## Caenorhabditis elegans col-124 (COLlagen) [Q9NAR3]

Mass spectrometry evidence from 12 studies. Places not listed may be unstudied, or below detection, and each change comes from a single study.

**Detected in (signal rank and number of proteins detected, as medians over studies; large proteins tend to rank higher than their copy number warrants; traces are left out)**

  young adult [rank 770 of 5400 (1 study)]
  adult worm [rank 600 of 2100 (1 study)]
  whole body [rank 1300 of 5100 (3 studies, 980 to 1800)]
  whole organism [rank 1300 of 4500 (3 studies, 1100 to 2900)]
  whole animal [rank 1900 of 4700 (2 studies, 1100 to 2700)]

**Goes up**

  day 6 vs day 0, wild type [insoluble protein aggregates from Caenorhabditis elegans]: 3.7x (n=3)

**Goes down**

  cisplatin (300 ug/ml, 6 h) vs untreated [1-day-old adult Caenorhabditis elegans wild-type worms]: 1.8x (n=4)
  cisplatin (300 ug/ml, 6 h) vs untreated, in sek-1 mutants [1-day-old adult Caenorhabditis elegans sek-1 mutant worms]: 2.3x (n=4)

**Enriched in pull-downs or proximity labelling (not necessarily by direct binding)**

  UFD-3 TurboID pull-down vs no TurboID control [streptavidin pull-downs from Caenorhabditis elegans worms]: 17x (n=3)